## PA14_62690 (Osmotically-inducible protein Y), Pseudomonas aeruginosa

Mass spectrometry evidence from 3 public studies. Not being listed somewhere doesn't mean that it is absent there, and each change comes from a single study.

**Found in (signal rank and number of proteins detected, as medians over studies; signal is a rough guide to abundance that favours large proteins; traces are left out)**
pellicle biofilm [rank 370 of 1800 (1 study)]

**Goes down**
nutrient-replete growth vs 48 h nitrogen starvation [Pseudomonas aeruginosa UCBPP-PA14 cells in MOPS minimal medium]: 5.7× (n=4)
3 h vs 1 h of growth [Pseudomonas aeruginosa PA14 liquid cultures]: 12× (n=4)
10 h vs 1 h of growth [Pseudomonas aeruginosa PA14 liquid cultures]: 2.3× (n=4)